## protein kinase N1 (pkn1a) in Danio rerio

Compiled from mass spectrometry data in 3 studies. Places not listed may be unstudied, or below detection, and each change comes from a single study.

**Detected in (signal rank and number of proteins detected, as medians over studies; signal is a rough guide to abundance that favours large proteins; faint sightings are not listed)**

* atrium: no. 3100 of 5300 (1 study)
* larval trunk: no. 3500 of 6800 (1 study)
* ventricle: no. 3100 of 5000 (1 study)
* embryo: no. 5400 of 7700 (1 study)